**At3g09050, 8-amino-7-oxononanoate synthase, Arabidopsis thaliana**

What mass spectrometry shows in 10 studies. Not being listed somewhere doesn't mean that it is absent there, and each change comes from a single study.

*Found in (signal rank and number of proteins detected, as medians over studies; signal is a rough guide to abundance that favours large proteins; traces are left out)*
- seedling — rank 2500 of 5400 (3 studies, 2300 to 4300)
- rosette — rank 2500 of 4600 (2 studies, 2400 to 2600)
- leaf — rank 2300 of 3700 (1 study)
- whole plant — rank 2800 of 4600 (1 study)

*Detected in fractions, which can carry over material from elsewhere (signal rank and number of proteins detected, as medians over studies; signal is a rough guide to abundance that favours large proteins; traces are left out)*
- shoot, thylakoids — rank 360 of 2600 (1 study)

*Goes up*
- leaves of 28-day-old Arabidopsis thaliana plants | pNHP1 line vs wild type | quantified only in pNHP1 (n=3)
- whole seedlings of Arabidopsis thaliana Col-0 grown 3 days in the dark | 24 h white light vs 0 h (etiolated) | 3.4-fold (n=3)
- whole seedlings of Arabidopsis thaliana Col-0 grown 3 days in the dark | 48 h white light vs 0 h (etiolated) | 3.6-fold (n=3)
- whole seedlings of Arabidopsis thaliana Col-0 grown 3 days in the dark | 72 h white light vs 0 h (etiolated) | 9.2-fold (n=3)
- whole seedlings of Arabidopsis thaliana Col-0 grown 3 days in the dark | 96 h white light vs 0 h (etiolated) | 7.2-fold (n=3)